Peptidase, M20/M25/M40 family (SAUSA300_2276) in Staphylococcus aureus

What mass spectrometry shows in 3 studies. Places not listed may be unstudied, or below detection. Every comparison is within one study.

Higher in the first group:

16 h vs 3 h of growth — cells of Staphylococcus aureus USA300 LAC grown in TSB — 1.9× (n=4)
cefazolin (16 µg/mL) vs untreated — Staphylococcus aureus USA300 JE2 cultures in BHI broth — 1.9× (n=3)

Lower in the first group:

6 µM L15 (5 h) vs DMSO — Staphylococcus aureus USA300 Lac (JE2) cells — 2.2× (n=4)